**Uncharacterized protein (ACSF3) in Cavia porcellus**

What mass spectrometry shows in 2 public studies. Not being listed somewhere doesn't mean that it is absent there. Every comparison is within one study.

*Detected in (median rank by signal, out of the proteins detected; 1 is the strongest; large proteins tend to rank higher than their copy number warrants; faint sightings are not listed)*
* retina	no. 1200 of 6600 (1 study)
* choroid	no. 1900 of 6700 (1 study)
* cochlea	no. 870 of 1300 (1 study)
* sclera	no. 2300 of 6100 (1 study)